**Subcellular localisation of proteins in human U-2 OS osteosarcoma cells by hyperLOPIT [1-521 of 2605]**

Membranes from human U-2 OS osteosarcoma cells were separated on an equilibrium density gradient, and separate cytosol- and chromatin-enriched samples were also prepared. The fractions were labelled with isobaric TMT tags and measured by mass spectrometry. Each protein was then assigned to a compartment from its distribution profile across the gradient.

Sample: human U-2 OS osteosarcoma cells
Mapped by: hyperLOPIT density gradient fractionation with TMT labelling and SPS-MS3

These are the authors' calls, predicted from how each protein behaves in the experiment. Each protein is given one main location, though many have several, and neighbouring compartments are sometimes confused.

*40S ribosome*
CCR4-NOT transcription complex subunit 1 (CNOT1); CCR4-NOT transcription complex subunit 11 (CNOT11); CCR4-NOT transcription complex subunit 2 (CNOT2); CCR4-NOT transcription complex subunit 3 (CNOT3); ATP-dependent RNA helicase DHX29 (DHX29); Eukaryotic translation initiation factor 2A (EIF2A); Eukaryotic translation initiation factor 4E type 2 (EIF4E2); RNA-binding protein FXR2 (FXR2); GRB10-interacting GYF protein 2 (GIGYF2); G kinase-anchoring protein 1 (GKAP1): UniProt gives Golgi; Melanoma-associated antigen B2 (MAGEB2); Mitogen-activated protein kinase kinase kinase 20 (MAP3K20); Partner of Y14 and mago (PYM1); Small ribosomal subunit protein RACK1 (RACK1); Small ribosomal subunit protein eS10 (RPS10); Small ribosomal subunit protein uS17 (RPS11).
Small ribosomal subunit protein eS12 (RPS12); Small ribosomal subunit protein uS15 (RPS13); Small ribosomal subunit protein uS11 (RPS14); Small ribosomal subunit protein uS19 (RPS15); Small ribosomal subunit protein uS8 (RPS15A); Small ribosomal subunit protein uS9 (RPS16); Small ribosomal subunit protein eS17 (RPS17); Small ribosomal subunit protein uS13 (RPS18); Small ribosomal subunit protein eS19 (RPS19); Small ribosomal subunit protein uS5 (RPS2); Small ribosomal subunit protein uS10 (RPS20); Small ribosomal subunit protein eS21 (RPS21); Small ribosomal subunit protein uS12 (RPS23); Small ribosomal subunit protein eS25 (RPS25); Small ribosomal subunit protein eS26 (RPS26); Small ribosomal subunit protein eS27 (RPS27).
Small ribosomal subunit protein eS28 (RPS28); Small ribosomal subunit protein uS14 (RPS29); Small ribosomal subunit protein uS3 (RPS3); Small ribosomal subunit protein eS1 (RPS3A); Small ribosomal subunit protein eS4, X isoform (RPS4X); Small ribosomal subunit protein uS7 (RPS5); Small ribosomal subunit protein eS6 (RPS6); Small ribosomal subunit protein eS7 (RPS7); Small ribosomal subunit protein eS8 (RPS8); Small ribosomal subunit protein uS4 (RPS9); Small ribosomal subunit protein uS2 (RPSA); S phase cyclin A-associated protein in the endoplasmic reticulum (SCAPER): UniProt gives endoplasmic reticulum and nucleus; SERPINE1 mRNA-binding protein 1 (SERBP1); Superkiller complex protein 3 (SKIC3); RING finger protein unkempt homolog (UNK); Zinc finger CCCH domain-containing protein 7A (ZC3H7A): UniProt gives nucleus.

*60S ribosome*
Coiled-coil domain-containing protein 124 (CCDC124); Centrosomal protein of 55 kDa (CEP55); Citron Rho-interacting kinase (CIT); Dedicator of cytokinesis protein 4 (DOCK4); Dual specificity protein phosphatase 12 (DUSP12); Elongation factor 1-alpha 2 (EEF1A2): UniProt gives endoplasmic reticulum; Eukaryotic translation initiation factor 5A-1 (EIF5A); Peptidyl-prolyl cis-trans isomerase FKBP3 (FKBP3): UniProt gives nucleus; Vigilin (HDLBP); Huntingtin-interacting protein 1-related protein (HIP1R); Intersectin-2 (ITSN2); Leucine-rich repeat and calponin homology domain-containing protein 1 (LRCH1); C-1-tetrahydrofolate synthase, cytoplasmic (MTHFD1); Phosphatidylinositol-3,5-bisphosphate 3-phosphatase MTMR6 (MTMR6); Neurofibromin (NF1): UniProt gives nucleus and nucleolus; 2'-5'-oligoadenylate synthase 3 (OAS3); PDZ domain-containing protein 11 (PDZD11); Pleckstrin homology domain-containing family A member 5 (PLEKHA5); Interferon-inducible double-stranded RNA-dependent protein kinase activator A (PRKRA); Large ribosomal subunit protein uL16 (RPL10); Large ribosomal subunit protein uL1 (RPL10A); Large ribosomal subunit protein uL5 (RPL11); Large ribosomal subunit protein uL11 (RPL12); Large ribosomal subunit protein eL13 (RPL13); Large ribosomal subunit protein uL13 (RPL13A); Large ribosomal subunit protein eL14 (RPL14).
Large ribosomal subunit protein eL15 (RPL15); Large ribosomal subunit protein uL22 (RPL17); Large ribosomal subunit protein eL18 (RPL18); Large ribosomal subunit protein eL20 (RPL18A); Large ribosomal subunit protein eL19 (RPL19); Large ribosomal subunit protein eL21 (RPL21); Large ribosomal subunit protein eL22 (RPL22); Ribosomal protein eL22-like (RPL22L1); Large ribosomal subunit protein uL14 (RPL23); Large ribosomal subunit protein uL23 (RPL23A); Large ribosomal subunit protein eL24 (RPL24); Large ribosomal subunit protein eL27 (RPL27); Large ribosomal subunit protein uL15 (RPL27A); Large ribosomal subunit protein eL28 (RPL28); Large ribosomal subunit protein eL29 (RPL29); Large ribosomal subunit protein uL3 (RPL3); Large ribosomal subunit protein eL30 (RPL30); Large ribosomal subunit protein eL31 (RPL31); Large ribosomal subunit protein eL32 (RPL32); Large ribosomal subunit protein eL34 (RPL34); Large ribosomal subunit protein uL29 (RPL35); Large ribosomal subunit protein eL33 (RPL35A); Large ribosomal subunit protein eL36 (RPL36); Large ribosomal subunit protein eL42 (RPL36A); Ribosomal protein eL42-like (RPL36AL); Large ribosomal subunit protein eL37 (RPL37).
Large ribosomal subunit protein eL43 (RPL37A); Large ribosomal subunit protein eL38 (RPL38); Large ribosomal subunit protein uL4 (RPL4); Large ribosomal subunit protein uL18 (RPL5); Large ribosomal subunit protein eL6 (RPL6); Large ribosomal subunit protein uL30 (RPL7); Large ribosomal subunit protein eL8 (RPL7A); Large ribosomal subunit protein uL2 (RPL8); Large ribosomal subunit protein uL6 (RPL9); Large ribosomal subunit protein uL10 (RPLP0); Large ribosomal subunit protein P1 (RPLP1); Large ribosomal subunit protein P2 (RPLP2); Ribosome maturation protein SBDS (SBDS); SH3KBP1-binding protein 1 (SHKBP1): UniProt gives lysosome; Staphylococcal nuclease domain-containing protein 1 (SND1); UV radiation resistance-associated gene protein (UVRAG); Protein VAC14 homolog (VAC14): UniProt gives endosome membrane and microsome membrane.

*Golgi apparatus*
Galactosylgalactosylxylosylprotein 3-beta-glucuronosyltransferase 3 (B3GAT3); Golgi-resident adenosine 3',5'-bisphosphate 3'-phosphatase (BPNT2); Soluble calcium-activated nucleotidase 1 (CANT1); Chondroitin sulfate synthase 2 (CHPF); Chondroitin sulfate synthase 1 (CHSY1); Chondroitin sulfate N-acetylgalactosaminyltransferase 2 (CSGALNACT2); Divergent protein kinase domain 1A (DIPK1A): UniProt gives endoplasmic reticulum; Divergent protein kinase domain 2A (DIPK2A); Ectonucleoside triphosphate diphosphohydrolase 6 (ENTPD6); Exostosin-like 2 (EXTL2): UniProt gives endoplasmic reticulum and secreted; Glycosaminoglycan xylosylkinase (FAM20B); Ribitol 5-phosphate transferase FKRP (FKRP); Alpha-(1,6)-fucosyltransferase (FUT8); Polypeptide N-acetylgalactosaminyltransferase 1 (GALNT1); Polypeptide N-acetylgalactosaminyltransferase 16 (GALNT16); Polypeptide N-acetylgalactosaminyltransferase 2 (GALNT2); N-acetylgalactosaminyltransferase 7 (GALNT7); D-glucuronyl C5-epimerase (GLCE); Golgi apparatus protein 1 (GLG1); Golgi integral membrane protein 4 (GOLIM4); Golgi membrane protein 1 (GOLM1); Golgi SNAP receptor complex member 1 (GOSR1); Heparan sulfate 2-O-sulfotransferase 1 (HS2ST1); Mannosyl-oligosaccharide 1,2-alpha-mannosidase IA (MAN1A1); Mannosyl-oligosaccharide 1,2-alpha-mannosidase IB (MAN1A2); Alpha-mannosidase 2 (MAN2A1).
Alpha-1,3-mannosyl-glycoprotein 2-beta-N-acetylglucosaminyltransferase (MGAT1); Alpha-1,6-mannosyl-glycoprotein 2-beta-N-acetylglucosaminyltransferase (MGAT2); Alpha-1,3-mannosyl-glycoprotein 4-beta-N-acetylglucosaminyltransferase B (MGAT4B); Alpha-1,6-mannosylglycoprotein 6-beta-N-acetylglucosaminyltransferase A (MGAT5); Bifunctional heparan sulfate N-deacetylase/N-sulfotransferase 1 (NDST1); Sulfhydryl oxidase 2 (QSOX2); Adenosine 3'-phospho 5'-phosphosulfate transporter 1 (SLC35B2); Transmembrane 9 superfamily member 1 (TM9SF1): UniProt gives lysosome and cytoplasmic vesicle; Transmembrane 9 superfamily member 3 (TM9SF3); Transmembrane 9 superfamily member 4 (TM9SF4); Putative divalent cation/proton antiporter TMEM165 (TMEM165); Protein-tyrosine sulfotransferase 1 (TPST1); Protein-tyrosine sulfotransferase 2 (TPST2); UDP-glucuronic acid decarboxylase 1 (UXS1).

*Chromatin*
Activity-dependent neuroprotector homeobox protein 2 (ADNP2); Protein ELYS (AHCTF1); Anaphase-promoting complex subunit 7 (ANAPC7); DNA repair nuclease/redox regulator APEX1 (APEX1); Aprataxin (APTX); AT-rich interactive domain-containing protein 2 (ARID2); ATPase family AAA domain-containing protein 2 (ATAD2); ATPase family AAA domain-containing protein 2B (ATAD2B); ATPase family AAA domain-containing protein 5 (ATAD5); Serine-protein kinase ATM (ATM); Aurora kinase B (AURKB); Bromodomain adjacent to zinc finger domain protein 1A (BAZ1A); Tyrosine-protein kinase BAZ1B (BAZ1B); Bromodomain adjacent to zinc finger domain protein 2A (BAZ2A); RecQ-like DNA helicase BLM (BLM); Bromodomain-containing protein 1 (BRD1); Bromodomain-containing protein 2 (BRD2); Bromodomain-containing protein 7 (BRD7); Bromodomain-containing protein 8 (BRD8); Peregrin (BRPF1); UPF0461 protein C5orf24 (C5orf24); Calcineurin-binding protein cabin-1 (CABIN1); Chromobox protein homolog 2 (CBX2).
Chromobox protein homolog 5 (CBX5); Chromobox protein homolog 8 (CBX8); Cyclin-A2 (CCNA2); G2/mitotic-specific cyclin-B1 (CCNB1); Sororin (CDCA5); Chromodomain Y-like protein (CDYL); Major centromere autoantigen B (CENPB); Centromere protein C (CENPC); Centromere protein F (CENPF); Centromere protein I (CENPI); Centromere protein Q (CENPQ); Centromere protein S (CENPS); Centromere protein T (CENPT); Centrin-2 (CETN2); Centrin-3 (CETN3); Chromodomain-helicase-DNA-binding protein 1-like (CHD1L); Cytoskeleton-associated protein 2 (CKAP2): UniProt gives cytoplasm and cytoskeleton; N-acylneuraminate cytidylyltransferase (CMAS); CTD small phosphatase-like protein 2 (CTDSPL2); Homeobox protein cut-like 1 (CUX1); Protein DEK (DEK); Density-regulated protein (DENR): UniProt gives cytoplasm; DNA methyltransferase 1-associated protein 1 (DMAP1).
Dihydropyrimidinase-related protein 5 (DPYSL5): UniProt gives cytoplasm; Polycomb protein EED (EED); Histone-lysine N-methyltransferase EHMT1 (EHMT1); E1A-binding protein p400 (EP400); DNA repair endonuclease XPF (ERCC4); EZH inhibitory protein (EZHIP); Fibronectin type III and SPRY domain-containing protein 1 (FSD1); Cytokine-like nuclear factor N-PAC (GLYR1); General transcription factor 3C polypeptide 4 (GTF3C4); Histone H1.0 (H1-0); Histone H1.1 (H1-1); Histone H1.10 (H1-10); Histone H1.2 (H1-2); Histone H1.4 (H1-4); Histone H2A type 2-A (H2AC18); Histone H2A type 2-B (H2AC21); Histone H2AX (H2AX); Histone H2A.Z (H2AZ1); Histone H2B type 1-K (H2BC12); Histone H3.3 (H3-3A); Histone H4 (H4C1); Protein HIRA (HIRA); Helicase-like transcription factor (HLTF).
High mobility group protein B1 (HMGB1); High mobility group protein B2 (HMGB2); Heterochromatin protein 1-binding protein 3 (HP1BP3); Histone PARylation factor 1 (HPF1); Gamma-interferon-inducible protein 16 (IFI16); Inner centromere protein (INCENP); Inhibitor of growth protein 5 (ING5); Integrator complex subunit 4 (INTS4); Protein Jade-1 (JADE1); Probable JmjC domain-containing histone demethylation protein 2C (JMJD1C); KAT8 regulatory NSL complex subunit 1 (KANSL1); Histone acetyltransferase KAT7 (KAT7); Histone acetyltransferase KAT8 (KAT8); Lysine-specific demethylase 5A (KDM5A); Kinesin-like protein KIF20A (KIF20A): UniProt gives Golgi and cytoplasm; Kinesin-like protein KIF20B (KIF20B); Kinesin-like protein KIF22 (KIF22); Kinesin-like protein KIF23 (KIF23); Kinesin-like protein KIF2C (KIF2C); Chromosome-associated kinesin KIF4A (KIF4A); Kinesin-like protein KIFC1 (KIFC1); Histone-lysine N-methyltransferase 2A (KMT2A); Lethal(3)malignant brain tumor-like protein 3 (L3MBTL3).
DNA ligase 3 (LIG3); Leucine-rich repeat and WD repeat-containing protein 1 (LRWD1); Core histone macro-H2A.2 (MACROH2A2); MAP3K12-binding inhibitory protein 1 (MBIP); Malignant T-cell-amplified sequence 1 (MCTS1): UniProt gives cytoplasm; Mediator of DNA damage checkpoint protein 1 (MDC1); Chromatin modification-related protein MEAF6 (MEAF6); Menin (MEN1); Methionine aminopeptidase 1 (METAP1): UniProt gives cytoplasm; Mis18-binding protein 1 (MIS18BP1); Proliferation marker protein Ki-67 (MKI67); DNA mismatch repair protein Mlh1 (MLH1); Mortality factor 4-like protein 1 (MORF4L1); DNA-3-methyladenine glycosylase (MPG); Double-strand break repair protein MRE11 (MRE11); DNA mismatch repair protein Msh3 (MSH3); Male-specific lethal 1 homolog (MSL1); Metal-response element-binding transcription factor 2 (MTF2); Condensin-2 complex subunit D3 (NCAPD3); Condensin-2 complex subunit H2 (NCAPH2); Nipped-B-like protein (NIPBL); Histone-lysine N-methyltransferase, H3 lysine-36 specific (NSD1); Histone-lysine N-methyltransferase NSD2 (NSD2).
Non-structural maintenance of chromosomes element 1 homolog (NSMCE1); E3 SUMO-protein ligase NSE2 (NSMCE2); Non-structural maintenance of chromosomes element 3 homolog (NSMCE3); Non-structural maintenance of chromosomes element 4 homolog A (NSMCE4A); ADP-ribose glycohydrolase OARD1 (OARD1); Origin recognition complex subunit 1 (ORC1); Origin recognition complex subunit 2 (ORC2); Origin recognition complex subunit 3 (ORC3); Origin recognition complex subunit 5 (ORC5); Poly [ADP-ribose] polymerase 1 (PARP1); Poly [ADP-ribose] polymerase 2 (PARP2); Protein polybromo-1 (PBRM1); Sister chromatid cohesion protein PDS5 homolog B (PDS5B); Polyhomeotic-like protein 2 (PHC2); Lysine-specific demethylase PHF2 (PHF2); PHD finger protein 20-like protein 1 (PHF20L1); Histone lysine demethylase PHF8 (PHF8); PH-interacting protein (PHIP); Mismatch repair endonuclease PMS2 (PMS2); Bifunctional polynucleotide phosphatase/kinase (PNKP); DNA polymerase beta (POLB); Protein phosphatase 1D (PPM1D); Protein regulator of cytokinesis 1 (PRC1).
DNA-dependent protein kinase catalytic subunit (PRKDC); PWWP domain-containing protein 2A (PWWP2A); Glutamine and serine-rich protein 1 (QSER1); Rac GTPase-activating protein 1 (RACGAP1); Double-strand-break repair protein rad21 homolog (RAD21); DNA repair protein RAD50 (RAD50); Retinoblastoma-associated protein (RB1); Recombining binding protein suppressor of hairless (RBPJ); Regulator of chromosome condensation (RCC1); Replication factor C subunit 1 (RFC1); Replication factor C subunit 2 (RFC2); Replication factor C subunit 3 (RFC3); Replication factor C subunit 4 (RFC4); Replication factor C subunit 5 (RFC5); Telomere-associated protein RIF1 (RIF1); Ribosomal oxygenase 2 (RIOX2); E3 ubiquitin-protein ligase RNF169 (RNF169); Protein SCAI (SCAI); Probable helicase senataxin (SETX); SAGA-associated factor 29 (SGF29); Spindle and kinetochore-associated protein 2 (SKA2); Schlafen family member 5 (SLFN5); SWI/SNF-related matrix-associated actin-dependent regulator of chromatin subfamily A member 5 (SMARCA5).
SWI/SNF-related matrix-associated actin-dependent regulator of chromatin subfamily D member 1 (SMARCD1); Structural maintenance of chromosomes protein 1A (SMC1A); Structural maintenance of chromosomes protein 3 (SMC3); Structural maintenance of chromosomes protein 5 (SMC5); Structural maintenance of chromosomes protein 6 (SMC6); Structural maintenance of chromosomes flexible hinge domain-containing protein 1 (SMCHD1); Smoothelin (SMTN): UniProt gives cytoplasm and cytoskeleton; Sp110 nuclear body protein (SP110); S1 RNA-binding domain-containing protein 1 (SRBD1); Helicase SRCAP (SRCAP); FACT complex subunit SSRP1 (SSRP1); Cohesin subunit SA-1 (STAG1); Cohesin subunit SA-2 (STAG2); Polycomb protein SUZ12 (SUZ12); TAF6-like RNA polymerase II p300/CBP-associated factor-associated factor 65 kDa subunit 6L (TAF6L); Protein TASOR (TASOR); Telomeric repeat-binding factor 1 (TERF1); Telomeric repeat-binding factor 2 (TERF2); THO complex subunit 5 (THOC5); Thymocyte nuclear protein 1 (THYN1); Lamina-associated polypeptide 2, isoform alpha (TMPO); Tonsoku-like protein (TONSL); DNA topoisomerase 1 (TOP1).
DNA topoisomerase 2-alpha (TOP2A); DNA topoisomerase 2-beta (TOP2B); DNA topoisomerase 2-binding protein 1 (TOPBP1); Targeting protein for Xklp2 (TPX2); E3 ubiquitin-protein ligase TRIM22 (TRIM22); Transformation/transcription domain-associated protein (TRRAP); Alpha-taxilin (TXLNA); Ubinuclein-1 (UBN1); Nucleolar transcription factor 1 (UBTF); Ubiquitin carboxyl-terminal hydrolase 3 (USP3); Vacuolar protein sorting-associated protein 72 homolog (VPS72); Serine/threonine-protein kinase VRK1 (VRK1); Protein Wiz (WIZ); DNA repair protein complementing XP-C cells (XPC); DNA repair protein XRCC1 (XRCC1); Zinc finger and BTB domain-containing protein 20 (ZBTB20); Zinc finger CCCH domain-containing protein 11A (ZC3H11A); Zinc finger MYM-type protein 4 (ZMYM4); Zinc finger MYND domain-containing protein 11 (ZMYND11); Zinc finger protein 22 (ZNF22); Zinc finger protein 280C (ZNF280C); E3 SUMO-protein ligase ZNF451 (ZNF451); Zinc finger protein 512 (ZNF512).
Zinc finger protein 644 (ZNF644); Zinc finger protein 800 (ZNF800).

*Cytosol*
Alanine--tRNA ligase, cytoplasmic (AARS1); Putative protein-lysine deacylase ABHD14B (ABHD14B); Acetyl-CoA acetyltransferase, cytosolic (ACAT2); Cytoplasmic aconitate hydratase (ACO1); Cytosolic acyl coenzyme A thioester hydrolase (ACOT7); Aminoacylase-1 (ACY1); Alcohol dehydrogenase class-3 (ADH5); Acireductone dioxygenase (ADI1); Adenosine kinase (ADK); Adenylosuccinate synthetase isozyme 2 (ADSS2); Adenosylhomocysteinase (AHCY); Adenylate kinase isoenzyme 1 (AK1); Aldo-keto reductase family 1 member A1 (AKR1A1); Aldo-keto reductase family 1 member B1 (AKR1B1); Acidic leucine-rich nuclear phosphoprotein 32 family member A (ANP32A); Annexin A1 (ANXA1); Annexin A3 (ANXA3); Annexin A4 (ANXA4): UniProt gives zymogen granule membrane; Annexin A5 (ANXA5); Acylamino-acid-releasing enzyme (APEH); Adenine phosphoribosyltransferase (APRT); Rho GDP-dissociation inhibitor 1 (ARHGDIA); Bifunctional purine biosynthesis protein ATIC (ATIC); Branched-chain-amino-acid aminotransferase, cytosolic (BCAT1); Dehydrogenase/reductase SDR family member 6 (BDH2); Bleomycin hydrolase (BLMH).
Biliverdin reductase A (BLVRA); Adenylyl cyclase-associated protein 1 (CAP1): UniProt gives cell membrane; Calpain-1 catalytic subunit (CAPN1); Calpain-2 catalytic subunit (CAPN2); T-complex protein 1 subunit epsilon (CCT5); T-complex protein 1 subunit theta (CCT8); Hsp90 co-chaperone Cdc37 (CDC37); Craniofacial development protein 1 (CFDP1): UniProt gives chromosome and centromere; Cysteine and histidine-rich domain-containing protein 1 (CHORDC1); Anamorsin (CIAPIN1); Creatine kinase B-type (CKB); Chloride intracellular channel protein 1 (CLIC1); Methylosome subunit pICln (CLNS1A); UMP-CMP kinase (CMPK1); Cytosolic non-specific dipeptidase (CNDP2); Coactosin-like protein (COTL1); Deoxycytidine kinase (DCK): UniProt gives nucleus; D-dopachrome decarboxylase (DDT); Dipeptidyl peptidase 3 (DPP3); Dual specificity protein phosphatase 3 (DUSP3); Eukaryotic translation initiation factor 4H (EIF4H); Alpha-enolase (ENO1); Enolase-phosphatase E1 (ENOPH1); S-formylglutathione hydrolase (ESD); Fatty acid-binding protein 5 (FABP5); Fumarylacetoacetase (FAH).
Farnesyl pyrophosphate synthase (FDPS); Peptidyl-prolyl cis-trans isomerase FKBP1A (FKBP1A); Peptidyl-prolyl cis-trans isomerase FKBP4 (FKBP4); Alpha-ketoglutarate-dependent dioxygenase FTO (FTO); UDP-glucose 4-epimerase (GALE); Galactokinase (GALK1); 1,4-alpha-glucan-branching enzyme (GBE1); Rab GDP dissociation inhibitor alpha (GDI1); Rab GDP dissociation inhibitor beta (GDI2); GDP-L-fucose synthase (GFUS); Gamma-glutamylcyclotransferase (GGCT); Lactoylglutathione lyase (GLO1); Glyoxalase domain-containing protein 4 (GLOD4): UniProt gives mitochondrion; Glutaredoxin-3 (GLRX3); Glucosamine-6-phosphate deaminase 1 (GNPDA1); Golgi reassembly-stacking protein 2 (GORASP2): UniProt gives Golgi and endoplasmic reticulum; Aspartate aminotransferase, cytoplasmic (GOT1); Eukaryotic peptide chain release factor GTP-binding subunit ERF3A (GSPT1); Glutathione synthetase (GSS); Glutathione S-transferase omega-1 (GSTO1); Glutathione S-transferase P (GSTP1); Glutathione S-transferase theta-1 (GSTT1); Histone acetyltransferase type B catalytic subunit (HAT1); Haloacid dehalogenase-like hydrolase domain-containing protein 2 (HDHD2); Heme-binding protein 2 (HEBP2); Hydroxymethylglutaryl-CoA synthase, cytoplasmic (HMGCS1).
Hypoxanthine-guanine phosphoribosyltransferase (HPRT1); Heat shock protein HSP 90-alpha (HSP90AA1); Heat shock protein HSP 90-beta (HSP90AB1); Heat shock 70 kDa protein 4 (HSPA4); Heat shock protein 105 kDa (HSPH1); Isocitrate dehydrogenase [NADP] cytoplasmic (IDH1); Interleukin-18 (IL18); Inositol monophosphatase 1 (IMPA1); Jupiter microtubule associated homolog 1 (JPT1); L-lactate dehydrogenase B chain (LDHB); Galectin-1 (LGALS1); Leukotriene A-4 hydrolase (LTA4H); Protein LZIC (LZIC); S-adenosylmethionine synthase isoform type-2 (MAT2A); Malate dehydrogenase, cytoplasmic (MDH1); Macrophage migration inhibitory factor (MIF); Mannose-6-phosphate isomerase (MPI); Myotrophin (MTPN); Diphosphomevalonate decarboxylase (MVD); NEDD8-activating enzyme E1 regulatory subunit (NAE1): UniProt gives cell membrane; N-acetyl-D-glucosamine kinase (NAGK); Nucleosome assembly protein 1-like 4 (NAP1L4); Puromycin-sensitive aminopeptidase (NPEPPS); Nardilysin (NRDC): UniProt gives mitochondrion and cell projection; NSFL1 cofactor p47 (NSFL1C); 5'-nucleotidase domain-containing protein 1 (NT5DC1).
Nuclear migration protein nudC (NUDC); Diphosphoinositol polyphosphate phosphohydrolase 1 (NUDT3); ADP-sugar pyrophosphatase (NUDT5): UniProt gives nucleus; Protein O-GlcNAcase (OGA); Obg-like ATPase 1 (OLA1); Ubiquitin thioesterase OTUB1 (OTUB1); Ubiquitin thioesterase otulin (OTULIN); Platelet-activating factor acetylhydrolase IB subunit alpha1 (PAFAH1B3); Proliferating cell nuclear antigen (PCNA): UniProt gives nucleus; Ethanolamine-phosphate cytidylyltransferase (PCYT2); Programmed cell death protein 5 (PDCD5); Pyridoxal kinase (PDXK); Astrocytic phosphoprotein PEA-15 (PEA15); Phosphatidylethanolamine-binding protein 1 (PEBP1); Xaa-Pro dipeptidase (PEPD); Phosphoribosylformylglycinamidine synthase (PFAS); Prefoldin subunit 1 (PFDN1); Prefoldin subunit 4 (PFDN4); Profilin-1 (PFN1); Profilin-2 (PFN2); Phosphoglycerate mutase 1 (PGAM1); 6-phosphogluconate dehydrogenase, decarboxylating (PGD); Phosphoglycerate kinase 1 (PGK1); 6-phosphogluconolactonase (PGLS); Phosphoglucomutase-1 (PGM1); Phosphopentomutase (PGM2).
Glucose 1,6-bisphosphate synthase (PGM2L1); Phosphoacetylglucosamine mutase (PGM3); 14 kDa phosphohistidine phosphatase (PHPT1); Purine nucleoside phosphorylase (PNP); Inorganic pyrophosphatase (PPA1); Amidophosphoribosyltransferase (PPAT); Phosphopantothenate--cysteine ligase (PPCS); Protein phosphatase 1A (PPM1A); Protein phosphatase 1B (PPM1B); Protein phosphatase 1G (PPM1G); Protein phosphatase methylesterase 1 (PPME1); Protein phosphatase 1 regulatory subunit 7 (PPP1R7): UniProt gives nucleus; Serine/threonine-protein phosphatase 4 catalytic subunit (PPP4C); Serine/threonine-protein phosphatase 5 (PPP5C); Peroxiredoxin-6 (PRDX6); Prolyl endopeptidase (PREP); Protein arginine N-methyltransferase 1 (PRMT1); Phosphoserine aminotransferase (PSAT1); 26S proteasome non-ATPase regulatory subunit 10 (PSMD10); Proteasome activator complex subunit 1 (PSME1); Proteasome activator complex subunit 2 (PSME2); Prostaglandin E synthase 3 (PTGES3); Prostaglandin reductase 1 (PTGR1); Serine/threonine-protein phosphatase 2A activator (PTPA); Glycogen phosphorylase, brain form (PYGB).

The classes are resolved finely enough to separate 40S from 60S ribosomal subunits and chromatin from the rest of the nucleus. Lysosomal hydrolases (TPP1, NEU1, GNS), peroxisomal enzymes (AGPS, GNPAT, LONP2) and Golgi glycosaminoglycan-synthesis enzymes (B3GAT3, NDST1, FAM20B) cluster as expected. A few placements reflect co-sedimentation rather than residence, such as the Golgi GTPase RAB1A in the plasma membrane class.